Title: FNTA Uncharacterized protein, Gallus gallus

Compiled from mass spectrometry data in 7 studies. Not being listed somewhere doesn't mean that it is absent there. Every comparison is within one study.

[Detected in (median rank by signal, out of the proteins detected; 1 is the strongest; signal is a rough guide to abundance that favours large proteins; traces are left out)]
embryonic fibroblasts	no. 1400 of 2300 (1 study)
chondrogenic micromass culture	no. 2500 of 5900 (1 study)
DT40 cells	no. 2400 of 5100 (2 studies, 2000 to 2800)
liver	no. 2600 of 5300 (1 study)
midbrain	no. 2800 of 5800 (1 study)
brain	no. 2900 of 6300 (1 study)

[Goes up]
chondrogenic micromass cultures from chicken embryonic limb bud chondroprogenitor cells; day 15 vs day 1 of chondrogenic culture: 2.1-fold (n=3)
chondrogenic micromass cultures from chicken embryonic limb bud chondroprogenitor cells; day 6 vs day 1 of chondrogenic culture: 1.7-fold (n=3)